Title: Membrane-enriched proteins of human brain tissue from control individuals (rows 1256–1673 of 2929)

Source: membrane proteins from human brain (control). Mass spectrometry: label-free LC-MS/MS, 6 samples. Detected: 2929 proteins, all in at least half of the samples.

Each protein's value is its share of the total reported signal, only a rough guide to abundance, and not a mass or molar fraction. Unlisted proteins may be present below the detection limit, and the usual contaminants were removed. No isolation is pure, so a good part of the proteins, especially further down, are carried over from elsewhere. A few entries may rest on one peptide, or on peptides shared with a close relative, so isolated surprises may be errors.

Gene	Accession	Description	Abundance (ppm)
HDHD2	Q9H0R4	Haloacid dehalogenase-like hydrolase domain-containing protein 2	40
ATCAY	Q86WG3	Caytaxin	40
AHSA1	O95433	Activator of 90 kDa heat shock protein ATPase homolog 1	40
HNRNPA3	P51991	Heterogeneous nuclear ribonucleoprotein A3	39
CSNK2A1	P68400	Casein kinase II subunit alpha	39
TMEM245	Q9H330	Transmembrane protein 245	39
HLA-DRA	P01903	HLA class II histocompatibility antigen, DR alpha chain	39
FABP5	Q01469	Fatty acid-binding protein 5	39
ESYT2	A0FGR8	Extended synaptotagmin-2	39
MCAM	P43121	Cell surface glycoprotein MUC18	39
RPS10	P46783	Small ribosomal subunit protein eS10	39
TOM1L2	Q6ZVM7	TOM1-like protein 2	39
DCTN4	Q9UJW0	Dynactin subunit 4	39
TXNDC5	Q8NBS9	Thioredoxin domain-containing protein 5	39
GLIPR2	Q9H4G4	Golgi-associated plant pathogenesis-related protein 1	39
NQO2	P16083	Ribosyldihydronicotinamide dehydrogenase [quinone]	39
GSTT2B	P0CG30	Glutathione S-transferase theta-2B	39
ACOX3	O15254	Peroxisomal acyl-coenzyme A oxidase 3	38
LRPAP1	P30533	Alpha-2-macroglobulin receptor-associated protein	38
ACP1	P24666	Low molecular weight phosphotyrosine protein phosphatase	38
NAP1L1	P55209	Nucleosome assembly protein 1-like 1	38
RPS8	P62241	Small ribosomal subunit protein eS8	38
HIGD1A	Q9Y241	HIG1 domain family member 1A, mitochondrial	38
PSMD7	P51665	26S proteasome non-ATPase regulatory subunit 7	38
CHMP4B	Q9H444	Charged multivesicular body protein 4b	38
CLSTN1	O94985	Calsyntenin-1	38
SUGT1	Q9Y2Z0	Protein SGT1 homolog	38
STAM	Q92783	Signal transducing adapter molecule 1	37
AP3M2	P53677	AP-3 complex subunit mu-2	37
TMED7	Q9Y3B3	Transmembrane emp24 domain-containing protein 7	37
TMED10	P49755	Transmembrane emp24 domain-containing protein 10	37
PPME1	Q9Y570	Protein phosphatase methylesterase 1	37
OLFM1	Q99784	Noelin	37
PSMD13	Q9UNM6	26S proteasome non-ATPase regulatory subunit 13	37
GSTK1	Q9Y2Q3	Glutathione S-transferase kappa 1	37
SAR1B	Q9Y6B6	Small COPII coat GTPase SAR1B	37
B2M	P61769	Beta-2-microglobulin	37
CHP1	Q99653	Calcineurin B homologous protein 1	37
MYL6	P60660	Myosin light polypeptide 6	37
MYO18A	Q92614	Unconventional myosin-XVIIIa	37
TBCA	O75347	Tubulin-specific chaperone A	37
TIMM50	Q3ZCQ8	Mitochondrial import inner membrane translocase subunit TIM50	36
SBF1	O95248	Myotubularin-related protein 5	36
PRKAR1A	P10644	cAMP-dependent protein kinase type I-alpha regulatory subunit	36
GNPDA1	P46926	Glucosamine-6-phosphate deaminase 1	36
CCDC90B	Q9GZT6	Coiled-coil domain-containing protein 90B, mitochondrial	36
MESD	Q14696	LRP chaperone MESD	36
CNTNAP5	Q8WYK1	Contactin-associated protein-like 5	36
RUVBL2	Q9Y230	RuvB-like 2	36
RPS4X	P62701	Small ribosomal subunit protein eS4, X isoform	36
MT-CO3	P00414	Cytochrome c oxidase subunit 3	36
PGLS	O95336	6-phosphogluconolactonase	36
AGAP2	Q99490	Arf-GAP with GTPase, ANK repeat and PH domain-containing protein 2	36
RACK1	P63244	Small ribosomal subunit protein RACK1	36
NSFL1C	Q9UNZ2	NSFL1 cofactor p47	36
CASKIN1	Q8WXD9	Caskin-1	36
CD63	P08962	CD63 antigen	36
TBCK	Q8TEA7	TBC domain-containing protein kinase-like protein	36
CHMP6	Q96FZ7	Charged multivesicular body protein 6	36
SERPINB6	P35237	Serpin B6	35
SET	Q01105	Protein SET	35
TAGLN2	P37802	Transgelin-2	35
CDK5	Q00535	Cyclin-dependent kinase 5	35
DHRS7	Q9Y394	Dehydrogenase/reductase SDR family member 7	35
ILF2	Q12905	Interleukin enhancer-binding factor 2	35
PLIN3	O60664	Perilipin-3	35
GPR158	Q5T848	Metabotropic glycine receptor	35
ABR	Q12979	Active breakpoint cluster region-related protein	35
L2HGDH	Q9H9P8	L-2-hydroxyglutarate dehydrogenase, mitochondrial	35
SEPTIN4	O43236	Septin-4	35
NHERF2	Q15599	Na(+)/H(+) exchange regulatory cofactor NHE-RF2	35
ERP44	Q9BS26	Endoplasmic reticulum resident protein 44	35
NUTF2	P61970	Nuclear transport factor 2	34
JAM2	P57087	Junctional adhesion molecule B	34
NECAB1	Q8N987	N-terminal EF-hand calcium-binding protein 1	34
NPTXR	O95502	Neuronal pentraxin receptor	34
RAP1A	P62834	Ras-related protein Rap-1A	34
GNG3	P63215	Guanine nucleotide-binding protein G(I)/G(S)/G(O) subunit gamma-3	34
PTPRN	Q16849	Receptor-type tyrosine-protein phosphatase-like N	34
CAMK2D	Q13557	Calcium/calmodulin-dependent protein kinase type II subunit delta	34
ACAD9	Q9H845	Complex I assembly factor ACAD9, mitochondrial	34
PNPO	Q9NVS9	Pyridoxine-5'-phosphate oxidase	34
SORD	Q00796	Sorbitol dehydrogenase	34
DBT	P11182	Lipoamide acyltransferase component of branched-chain alpha-keto acid dehydrogenase complex, mitochondrial	34
MLC1	Q15049	Membrane protein MLC1	34
GIT1	Q9Y2X7	ARF GTPase-activating protein GIT1	34
LHPP	Q9H008	Phospholysine phosphohistidine inorganic pyrophosphate phosphatase	34
RDH13	Q8NBN7	Retinol dehydrogenase 13	34
TUBA8	Q9NY65	Tubulin alpha-8 chain	34
FERMT2	Q96AC1	Fermitin family homolog 2	34
ARL15	Q9NXU5	ADP-ribosylation factor-like protein 15	34
DNAJC3	Q13217	DnaJ homolog subfamily C member 3	34
SLC9A1	P19634	Sodium/hydrogen exchanger 1	34
RAB12	Q6IQ22	Ras-related protein Rab-12	34
ECHDC1	Q9NTX5	Ethylmalonyl-CoA decarboxylase	34
ALDH3A2	P51648	Aldehyde dehydrogenase family 3 member A2	33
NDUFB1	O75438	NADH dehydrogenase [ubiquinone] 1 beta subcomplex subunit 1	33
ITGB8	P26012	Integrin beta-8	33
IRGQ	Q8WZA9	Immunity-related GTPase family Q protein	33
RBP1	P09455	Retinol-binding protein 1	33
SHTN1	A0MZ66	Shootin-1	33
ELOC	Q15369	Elongin-C	33
TUBB2B	Q9BVA1	Tubulin beta-2B chain	33
HNRNPL	P14866	Heterogeneous nuclear ribonucleoprotein L	33
RPS20	P60866	Small ribosomal subunit protein uS10	33
CORO2B	Q9UQ03	Coronin-2B	33
ARFIP2	P53365	Arfaptin-2	33
DNAJA2	O60884	DnaJ homolog subfamily A member 2	33
MAP2K4	P45985	Dual specificity mitogen-activated protein kinase kinase 4	33
PBXIP1	Q96AQ6	Pre-B-cell leukemia transcription factor-interacting protein 1	33
NENF	Q9UMX5	Neudesin	32
PFDN2	Q9UHV9	Prefoldin subunit 2	32
PSMD8	P48556	26S proteasome non-ATPase regulatory subunit 8	32
GSK3A	P49840	Glycogen synthase kinase-3 alpha	32
RPS19	P39019	Small ribosomal subunit protein eS19	32
XPO1	O14980	Exportin-1	32
MLF2	Q15773	Myeloid leukemia factor 2	32
UBE2V2	Q15819	Ubiquitin-conjugating enzyme E2 variant 2	32
CRK	P46108	Adapter molecule crk	32
SFPQ	P23246	Splicing factor, proline- and glutamine-rich	32
NIF3L1	Q9GZT8	NIF3-like protein 1	32
LGALS3BP	Q08380	Galectin-3-binding protein	32
ARHGEF2	Q92974	Rho guanine nucleotide exchange factor 2	32
CDIP1	Q9H305	Cell death-inducing p53-target protein 1	31
NPC1	O15118	NPC intracellular cholesterol transporter 1	31
RPL8	P62917	Large ribosomal subunit protein uL2	31
RPL11	P62913	Large ribosomal subunit protein uL5	31
LGALSL	Q3ZCW2	Galectin-related protein	31
EPRS1	P07814	Bifunctional glutamate/proline--tRNA ligase	31
XRCC6	P12956	X-ray repair cross-complementing protein 6	31
RPL3	P39023	Large ribosomal subunit protein uL3	31
SH3BGRL3	Q9H299	SH3 domain-binding glutamic acid-rich-like protein 3	31
SCG2	P13521	Secretogranin-2	31
UBQLN1	Q9UMX0	Ubiquilin-1	31
CRKL	P46109	Crk-like protein	31
RDH14	Q9HBH5	Retinol dehydrogenase 14	31
H2AC25	Q7L7L0	Histone H2A type 3	31
FRRS1L	Q9P0K9	DOMON domain-containing protein FRRS1L	31
TMPO	P42167	Lamina-associated polypeptide 2, isoforms beta/gamma	31
PTPRN2	Q92932	Receptor-type tyrosine-protein phosphatase N2	31
NPM1	P06748	Nucleophosmin	31
PPFIA3	O75145	Liprin-alpha-3	30
AP1S1	P61966	AP-1 complex subunit sigma-1A	30
PALS2	Q9NZW5	Protein PALS2	30
COQ6	Q9Y2Z9	Ubiquinone biosynthesis monooxygenase COQ6, mitochondrial	30
H1-3	P16402	Histone H1.3	30
PAK3	O75914	Serine/threonine-protein kinase PAK 3	30
CPLX1	O14810	Complexin-1	30
USP7	Q93009	Ubiquitin carboxyl-terminal hydrolase 7	30
CAPN5	O15484	Calpain-5	30
MMAB	Q96EY8	Corrinoid adenosyltransferase MMAB	30
DYNC1I2	Q13409	Cytoplasmic dynein 1 intermediate chain 2	30
SMPD3	Q9NY59	Sphingomyelin phosphodiesterase 3	30
PFDN1	O60925	Prefoldin subunit 1	29
RANBP1	P43487	Ran-specific GTPase-activating protein	29
MTARC2	Q969Z3	Mitochondrial amidoxime reducing component 2	29
CUL5	Q93034	Cullin-5	29
SPARCL1	Q14515	SPARC-like protein 1	29
SLC25A20	O43772	Mitochondrial carnitine/acylcarnitine carrier protein	29
LMAN2	Q12907	Vesicular integral-membrane protein VIP36	29
GABRA1	P14867	Gamma-aminobutyric acid receptor subunit alpha-1	29
KIF2A	O00139	Kinesin-like protein KIF2A	29
FN3KRP	Q9HA64	Ketosamine-3-kinase	29
DLG3	Q92796	Disks large homolog 3	29
SEC14L2	O76054	SEC14-like protein 2	29
COPS7A	Q9UBW8	COP9 signalosome complex subunit 7a	29
PRKCE	Q02156	Protein kinase C epsilon type	29
NTRK2	Q16620	BDNF/NT-3 growth factors receptor	29
WDR37	Q9Y2I8	WD repeat-containing protein 37	29
RAB23	Q9ULC3	Ras-related protein Rab-23	29
GHITM	Q9H3K2	Growth hormone-inducible transmembrane protein	29
PFDN6	O15212	Prefoldin subunit 6	29
CAMK1D	Q8IU85	Calcium/calmodulin-dependent protein kinase type 1D	29
CAMK2G	Q13555	Calcium/calmodulin-dependent protein kinase type II subunit gamma	29
PPP2R5D	Q14738	Serine/threonine-protein phosphatase 2A 56 kDa regulatory subunit delta isoform	29
ATP6AP2	O75787	Renin receptor	29
PLCD1	P51178	1-phosphatidylinositol 4,5-bisphosphate phosphodiesterase delta-1	29
ARRB1	P49407	Beta-arrestin-1	29
PRODH	O43272	Proline dehydrogenase 1, mitochondrial	29
CXADR	P78310	Coxsackievirus and adenovirus receptor	28
MAT2B	Q9NZL9	Methionine adenosyltransferase 2 subunit beta	28
ATP6V1G1	O75348	V-type proton ATPase subunit G 1	28
PTGFRN	Q9P2B2	Prostaglandin F2 receptor negative regulator	28
VTA1	Q9NP79	Vacuolar protein sorting-associated protein VTA1 homolog	28
RPL7A	P62424	Large ribosomal subunit protein eL8	28
CCDC6	Q16204	Coiled-coil domain-containing protein 6	28
ISOC2	Q96AB3	Isochorismatase domain-containing protein 2	28
ELAVL2	Q12926	ELAV-like protein 2	28
RUVBL1	Q9Y265	RuvB-like 1	28
SRC	P12931	Proto-oncogene tyrosine-protein kinase Src	28
KHSRP	Q92945	Far upstream element-binding protein 2	28
PSMD12	O00232	26S proteasome non-ATPase regulatory subunit 12	28
CTSB	P07858	Cathepsin B	28
CPT1A	P50416	Carnitine O-palmitoyltransferase 1, liver isoform	28
MAPK8IP3	Q9UPT6	C-Jun-amino-terminal kinase-interacting protein 3	28
SGTA	O43765	Small glutamine-rich tetratricopeptide repeat-containing protein alpha	28
ACOX1	Q15067	Peroxisomal acyl-coenzyme A oxidase 1	28
FAIM2	Q9BWQ8	Protein lifeguard 2	27
NCSTN	Q92542	Nicastrin	27
ABLIM2	Q6H8Q1	Actin-binding LIM protein 2	27
PPP2CA	P67775	Serine/threonine-protein phosphatase 2A catalytic subunit alpha isoform	27
RPL12	P30050	Large ribosomal subunit protein uL11	27
GAS7	O60861	Growth arrest-specific protein 7	27
RPS14	P62263	Small ribosomal subunit protein uS11	27
RPL10A	P62906	Large ribosomal subunit protein uL1	27
SLC30A1	Q9Y6M5	Proton-coupled zinc antiporter SLC30A1	27
PPP1R21	Q6ZMI0	Protein phosphatase 1 regulatory subunit 21	27
CARS1	P49589	Cysteine--tRNA ligase, cytoplasmic	27
OGA	O60502	Protein O-GlcNAcase	27
PPA2	Q9H2U2	Inorganic pyrophosphatase 2, mitochondrial	27
TMEM126A	Q9H061	Transmembrane protein 126A	27
SCAMP4	Q969E2	Secretory carrier-associated membrane protein 4	27
DUT	P33316	Deoxyuridine 5'-triphosphate nucleotidohydrolase, mitochondrial	26
TXNRD1	Q16881	Thioredoxin reductase 1, cytoplasmic	26
HNRNPC	P07910	Heterogeneous nuclear ribonucleoproteins C1/C2	26
LMBRD2	Q68DH5	G-protein coupled receptor-associated protein LMBRD2	26
EPHB2	P29323	Ephrin type-B receptor 2	26
AVL9	Q8NBF6	Late secretory pathway protein AVL9 homolog	26
BDH2	Q9BUT1	Dehydrogenase/reductase SDR family member 6	26
CKAP5	Q14008	Cytoskeleton-associated protein 5	26
RDH11	Q8TC12	Retinol dehydrogenase 11	26
FGF12	P61328	Fibroblast growth factor 12	26
TFAM	Q00059	Transcription factor A, mitochondrial	26
LAMTOR1	Q6IAA8	Ragulator complex protein LAMTOR1	26
ITM2B	Q9Y287	Integral membrane protein 2B	26
MBOAT7	Q96N66	Membrane-bound acylglycerophosphatidylinositol O-acyltransferase MBOAT7	26
PCSK1	P29120	Neuroendocrine convertase 1	26
CMTM4	Q8IZR5	CKLF-like MARVEL transmembrane domain-containing protein 4	26
EIF5	P55010	Eukaryotic translation initiation factor 5	26
MTX1	Q13505	Metaxin-1	26
SBDS	Q9Y3A5	Ribosome maturation protein SBDS	25
METTL26	Q96S19	Methyltransferase-like 26	25
PCDH9	Q9HC56	Protocadherin-9	25
MYH9	P35579	Myosin-9	25
RABEP1	Q15276	Rab GTPase-binding effector protein 1	25
P2RX7	Q99572	P2X purinoceptor 7	25
G3BP2	Q9UN86	Ras GTPase-activating protein-binding protein 2	25
TTC7B	Q86TV6	Tetratricopeptide repeat protein 7B	25
PICALM	Q13492	Phosphatidylinositol-binding clathrin assembly protein	25
OSBPL1A	Q9BXW6	Oxysterol-binding protein-related protein 1	25
PPM1A	P35813	Protein phosphatase 1A	25
EHD1	Q9H4M9	EH domain-containing protein 1	25
KIF1A	Q12756	Kinesin-like protein KIF1A	25
LYRM7	Q5U5X0	Complex III assembly factor LYRM7	25
CNPY2	Q9Y2B0	Protein canopy homolog 2	24
CLVS2	Q5SYC1	Clavesin-2	24
STXBP6	Q8NFX7	Syntaxin-binding protein 6	24
TXNDC12	O95881	Thioredoxin domain-containing protein 12	24
CCNY	Q8ND76	Cyclin-Y	24
PPP1R14A	Q96A00	Protein phosphatase 1 regulatory subunit 14A	24
CAB39L	Q9H9S4	Calcium-binding protein 39-like	24
CLCN4	P51793	H(+)/Cl(-) exchange transporter 4	24
HUWE1	Q7Z6Z7	E3 ubiquitin-protein ligase HUWE1	24
DSP	P15924	Desmoplakin	24
NLGN2	Q8NFZ4	Neuroligin-2	24
MLEC	Q14165	Malectin	24
PLPBP	O94903	Pyridoxal phosphate homeostasis protein	24
PITPNB	P48739	Phosphatidylinositol transfer protein beta isoform	24
TST	Q16762	Thiosulfate sulfurtransferase	24
CAPN2	P17655	Calpain-2 catalytic subunit	24
SYT12	Q8IV01	Synaptotagmin-12	24
HCN1	O60741	Potassium/sodium hyperpolarization-activated cyclic nucleotide-gated channel 1	24
SYPL1	Q16563	Synaptophysin-like protein 1	23
SEZ6L2	Q6UXD5	Seizure 6-like protein 2	23
STX4	Q12846	Syntaxin-4	23
C3	P01024	Complement C3	23
MT-ND2	P03891	NADH-ubiquinone oxidoreductase chain 2	23
LMNA	P02545	Prelamin-A/C	23
COPS8	Q99627	COP9 signalosome complex subunit 8	23
GM2A	P17900	Ganglioside GM2 activator	23
UBE2K	P61086	Ubiquitin-conjugating enzyme E2 K	23
PTMS	P20962	Parathymosin	23
PREPL	Q4J6C6	Prolyl endopeptidase-like	23
RPL9	P32969	Large ribosomal subunit protein uL6	23
LYRM9	A8MSI8	LYR motif-containing protein 9	23
PSMD14	O00487	26S proteasome non-ATPase regulatory subunit 14	23
WDR47	O94967	WD repeat-containing protein 47	23
RARS1	P54136	Arginine--tRNA ligase, cytoplasmic	23
RPL23	P62829	Large ribosomal subunit protein uL14	23
CUL1	Q13616	Cullin-1	23
SERINC1	Q9NRX5	Serine incorporator 1	23
NAGK	Q9UJ70	N-acetyl-D-glucosamine kinase	23
RGS17	Q9UGC6	Regulator of G-protein signaling 17	23
ALDH1B1	P30837	Aldehyde dehydrogenase X, mitochondrial	23
XPO7	Q9UIA9	Exportin-7	23
CACNA1A	O00555	Voltage-dependent P/Q-type calcium channel subunit alpha-1A	23
NEDD8	Q15843	Ubiquitin-like protein NEDD8	23
MFSD6	Q6ZSS7	Major facilitator superfamily domain-containing protein 6	23
CNR1	P21554	Cannabinoid receptor 1	22
USP9X	Q93008	Ubiquitin carboxyl-terminal hydrolase 9X	22
NIPSNAP3B	Q9BS92	Protein NipSnap homolog 3B	22
TESC	Q96BS2	Calcineurin B homologous protein 3	22
DST	Q03001	Dystonin	22
PDE1B	Q01064	Dual specificity calcium/calmodulin-dependent 3',5'-cyclic nucleotide phosphodiesterase 1B	22
ATXN2L	Q8WWM7	Ataxin-2-like protein	22
ERLIN2	O94905	Erlin-2	22
ANXA4	P09525	Annexin A4	22
TNPO2	O14787	Transportin-2	22
CSPG5	O95196	Chondroitin sulfate proteoglycan 5	22
EARS2	Q5JPH6	Nondiscriminating glutamyl-tRNA synthetase EARS2, mitochondrial	22
PDE1A	P54750	Dual specificity calcium/calmodulin-dependent 3',5'-cyclic nucleotide phosphodiesterase 1A	22
ENTPD3	O75355	Ectonucleoside triphosphate diphosphohydrolase 3	22
RGMA	Q96B86	Repulsive guidance molecule A	22
RPS25	P62851	Small ribosomal subunit protein eS25	22
EPN2	O95208	Epsin-2	22
RPS5	P46782	Small ribosomal subunit protein uS7	22
LRRC8A	Q8IWT6	Volume-regulated anion channel subunit LRRC8A	22
RPL4	P36578	Large ribosomal subunit protein uL4	22
PHPT1	Q9NRX4	14 kDa phosphohistidine phosphatase	22
NRXN2	Q9P2S2	Neurexin-2	22
NUCKS1	Q9H1E3	Nuclear ubiquitous casein and cyclin-dependent kinase substrate 1	22
HLA-B	P01889	HLA class I histocompatibility antigen, B alpha chain	22
TIPRL	O75663	TIP41-like protein	22
SLC30A9	Q6PML9	Proton-coupled zinc antiporter SLC30A9, mitochondrial	21
RPS17	P08708	Small ribosomal subunit protein eS17	21
KIF5B	P33176	Kinesin-1 heavy chain	21
RPL23A	P62750	Large ribosomal subunit protein uL23	21
PICK1	Q9NRD5	PRKCA-binding protein	21
OPALIN	Q96PE5	Opalin	21
PDAP1	Q13442	28 kDa heat- and acid-stable phosphoprotein	21
RAB39B	Q96DA2	Ras-related protein Rab-39B	21
SDHD	O14521	Succinate dehydrogenase [ubiquinone] cytochrome b small subunit, mitochondrial	21
CHCHD3	Q9NX63	MICOS complex subunit MIC19	21
RHOT1	Q8IXI2	Mitochondrial Rho GTPase 1	21
RFTN1	Q14699	Raftlin	21
RELCH	Q9P260	RAB11-binding protein RELCH	21
ITSN1	Q15811	Intersectin-1	21
ATG7	O95352	Ubiquitin-like modifier-activating enzyme ATG7	21
LZTFL1	Q9NQ48	Leucine zipper transcription factor-like protein 1	21
PCDH10	Q9P2E7	Protocadherin-10	21
TBCD	Q9BTW9	Tubulin-specific chaperone D	21
ACTR10	Q9NZ32	Actin-related protein 10	21
SERPINA3	P01011	Alpha-1-antichymotrypsin	20
RPL28	P46779	Large ribosomal subunit protein eL28	20
STXBP3	O00186	Syntaxin-binding protein 3	20
GABRB2	P47870	Gamma-aminobutyric acid receptor subunit beta-2	20
ADGRL1	O94910	Adhesion G protein-coupled receptor L1	20
HTT	P42858	Huntingtin	20
CACNB1	Q02641	Voltage-dependent L-type calcium channel subunit beta-1	20
ARPC5	O15511	Actin-related protein 2/3 complex subunit 5	20
LNPK	Q9C0E8	Endoplasmic reticulum junction formation protein lunapark	20
FMNL2	Q96PY5	Formin-like protein 2	20
HYCC2	Q8IXS8	Hyccin 2	20
P2RY12	Q9H244	P2Y purinoceptor 12	20
RABL6	Q3YEC7	Rab-like protein 6	20
SLC2A1	P11166	Solute carrier family 2, facilitated glucose transporter member 1	20
PCYT2	Q99447	Ethanolamine-phosphate cytidylyltransferase	20
PLXNB1	O43157	Plexin-B1	20
M6PR	P20645	Cation-dependent mannose-6-phosphate receptor	20
NACA	Q13765	Nascent polypeptide-associated complex subunit alpha	20
ATAD3A	Q9NVI7	ATPase family AAA domain-containing protein 3A	20
CALB1	P05937	Calbindin	20
LSS	P48449	Lanosterol synthase	20
DDX17	Q92841	Probable ATP-dependent RNA helicase DDX17	20
COQ3	Q9NZJ6	Ubiquinone biosynthesis O-methyltransferase, mitochondrial	20
RETREG2	Q8NC44	Reticulophagy regulator 2	20
AMPD2	Q01433	AMP deaminase 2	20
FGG	P02679	Fibrinogen gamma chain	20
SYNJ2BP	P57105	Synaptojanin-2-binding protein	20
RMDN1	Q96DB5	Regulator of microtubule dynamics protein 1	20
UBA6	A0AVT1	Ubiquitin-like modifier-activating enzyme 6	20
FGB	P02675	Fibrinogen beta chain	20
RPL27	P61353	Large ribosomal subunit protein eL27	20
HNRNPH1	P31943	Heterogeneous nuclear ribonucleoprotein H	20
PPP1R2B	Q6NXS1	Protein phosphatase inhibitor 2 family member B	20
LAMP5	Q9UJQ1	Lysosome-associated membrane glycoprotein 5	20
H2BC18	Q5QNW6	Histone H2B type 2-F	20
DENR	O43583	Density-regulated protein	20
SEZ6L	Q9BYH1	Seizure 6-like protein	20
FAM171A2	A8MVW0	Protein FAM171A2	20
WDR13	Q9H1Z4	WD repeat-containing protein 13	20
SNX30	Q5VWJ9	Sorting nexin-30	20
PSMC1	P62191	26S proteasome regulatory subunit 4	20
COPB1	P53618	Coatomer subunit beta	19
KCTD16	Q68DU8	BTB/POZ domain-containing protein KCTD16	19
GUK1	Q16774	Guanylate kinase	19
RPN2	P04844	Dolichyl-diphosphooligosaccharide--protein glycosyltransferase subunit 2	19
GCDH	Q92947	Glutaryl-CoA dehydrogenase, mitochondrial	19
RPL26	P61254	Large ribosomal subunit protein uL24	19
ACSBG1	Q96GR2	Long-chain-fatty-acid--CoA ligase ACSBG1	19
PSME2	Q9UL46	Proteasome activator complex subunit 2	19
EFR3B	Q9Y2G0	Protein EFR3 homolog B	19
TIMM29	Q9BSF4	Mitochondrial import inner membrane translocase subunit Tim29	19
CPPED1	Q9BRF8	Serine/threonine-protein phosphatase CPPED1	19
VPS13A	Q96RL7	Intermembrane lipid transfer protein VPS13A	19
TCEAL5	Q5H9L2	Transcription elongation factor A protein-like 5	19
ACO1	P21399	Cytoplasmic aconitate hydratase	19
CARNS1	A5YM72	Carnosine synthase 1	19
PEX5L	Q8IYB4	PEX5-related protein	19
PCSK2	P16519	Neuroendocrine convertase 2	19
DDX6	P26196	Probable ATP-dependent RNA helicase DDX6	19
GPHN	Q9NQX3	Gephyrin	19
SPRYD4	Q8WW59	SPRY domain-containing protein 4	19
UBE2M	P61081	NEDD8-conjugating enzyme Ubc12	19
PTP4A2	Q12974	Protein tyrosine phosphatase type IVA 2	19
HSPA13	P48723	Heat shock 70 kDa protein 13	19
SNX5	Q9Y5X3	Sorting nexin-5	19
NEO1	Q92859	Neogenin	19
TMED9	Q9BVK6	Transmembrane emp24 domain-containing protein 9	19
ATL3	Q6DD88	Atlastin-3	18
CPNE3	O75131	Copine-3	18
C4B	P0C0L5	Complement C4-B	18
SUOX	P51687	Sulfite oxidase, mitochondrial	18
TXNRD2	Q9NNW7	Thioredoxin reductase 2, mitochondrial	18
TMX1	Q9H3N1	Thioredoxin-related transmembrane protein 1	18
SLC25A1	P53007	Tricarboxylate transport protein, mitochondrial	18
BPNT1	O95861	3'(2'),5'-bisphosphate nucleotidase 1	18
GABRG2	P18507	Gamma-aminobutyric acid receptor subunit gamma-2	18
COA3	Q9Y2R0	Cytochrome c oxidase assembly factor 3 homolog, mitochondrial	18
ANXA3	P12429	Annexin A3	18
ADSS2	P30520	Adenylosuccinate synthetase isozyme 2	18
EGFR	P00533	Epidermal growth factor receptor	18
FADS2	O95864	Acyl-CoA 6-desaturase	18
LAMTOR3	Q9UHA4	Ragulator complex protein LAMTOR3	18
PTGES3	Q15185	Prostaglandin E synthase 3	18
CLINT1	Q14677	Clathrin interactor 1	18
PPP1CB	P62140	Serine/threonine-protein phosphatase PP1-beta catalytic subunit	18
FAM234B	A2RU67	Protein FAM234B	18